opgH (Glucans biosynthesis glucosyltransferase H) in Pseudomonas putida

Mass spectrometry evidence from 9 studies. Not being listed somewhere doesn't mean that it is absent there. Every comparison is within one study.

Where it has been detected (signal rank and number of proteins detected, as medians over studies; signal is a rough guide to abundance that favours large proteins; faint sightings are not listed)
- cultured cells; #1100 of 2000 (9 studies, middle half 1000 to 1200)

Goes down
- CRISPRi of PP_0813, PP_0814, PP_1769 vs control strain — Pseudomonas putida KT2440 isoprenol-producing CRISPRi strains — 3.8-fold (n=3)
- CRISPRi PP_0368+PP_0751+PP_0812 vs control strain — Pseudomonas putida KT2440 CRISPRi strains engineered for isoprenol production — 1.5-fold (n=3)
- acetate vs glucose as sole carbon source — rhamnolipid-producing Pseudomonas putida JAG1 (KT2440 derivative) cells grown in M9 mineral medium — 1.7-fold (n=5)